## CNGA3 (Cyclic nucleotide-gated channel alpha-3) in Homo sapiens [Q16281]

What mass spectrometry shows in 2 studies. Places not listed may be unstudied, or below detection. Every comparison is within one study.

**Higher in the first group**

• human iPSC-derived cells carrying doxycycline-inducible NGN2, cultured feeder-free | day 7 of neuronal induction vs undifferentiated iPSCs | 2.3x (n=3)
• human iPSC-derived cells carrying doxycycline-inducible NGN2, cultured feeder-free | day 14 of neuronal induction vs undifferentiated iPSCs | 3.3x (n=3)

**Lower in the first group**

• human iPSC-derived (KOLF2.1J) neurons differentiated for 21 days | HSV-1 (MOI 0.1, 5 days) vs mock infection | quantified only in mock 5 d (n=3)
• human iPSC-derived (KOLF2.1J) neurons differentiated for 21 days | HSV-1 (MOI 1, 5 days) vs mock infection | quantified only in mock 5 d (n=3)